Plasmodium falciparum PF3D7_0927800 – Cytochrome c oxidase subunit 5B, putative [Q8I2N1]

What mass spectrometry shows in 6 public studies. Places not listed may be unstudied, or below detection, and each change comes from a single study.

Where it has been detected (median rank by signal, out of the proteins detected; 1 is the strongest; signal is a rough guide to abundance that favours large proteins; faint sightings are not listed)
* stage V gametocytes; no. 580 of 2300 (1 study)
* cultured cells (Plasmodium falciparum with Homo sapiens); no. 640 of 2500 (1 study)
* gametocytes; no. 920 of 4300 (1 study)
* cultured cells; no. 1300 of 3800 (2 studies, 670 to 2000)
* asexual blood stage (Plasmodium falciparum with Homo sapiens); no. 3000 of 5900 (1 study)

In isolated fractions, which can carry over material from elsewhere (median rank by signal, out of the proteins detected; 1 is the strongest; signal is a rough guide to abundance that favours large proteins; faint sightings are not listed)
* gametocytes, 35-45% sucrose fraction; no. 140 of 1700 (1 study)
* gametocytes, 45-60% sucrose fraction; no. 180 of 1700 (1 study)

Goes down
* GD1 knockout vs wild type, day 5, in Plasmodium falciparum gametocytes in cultured human red blood cells: 1.7x (n=5)